== MFS domain-containing protein (SLC2A13), Gallus gallus [A0A1D5PZF7] ==

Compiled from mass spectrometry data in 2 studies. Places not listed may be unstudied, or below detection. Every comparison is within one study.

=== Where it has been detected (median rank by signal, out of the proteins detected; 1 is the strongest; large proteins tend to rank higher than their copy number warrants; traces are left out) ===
• liver — no. 2400 of 5300 (1 study)

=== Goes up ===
• day 15 vs day 1 of chondrogenic culture — chondrogenic micromass cultures from chicken embryonic limb bud chondroprogenitor cells — 3.3-fold (n=3)
• day 6 vs day 1 of chondrogenic culture — chondrogenic micromass cultures from chicken embryonic limb bud chondroprogenitor cells — 2.3-fold (n=3)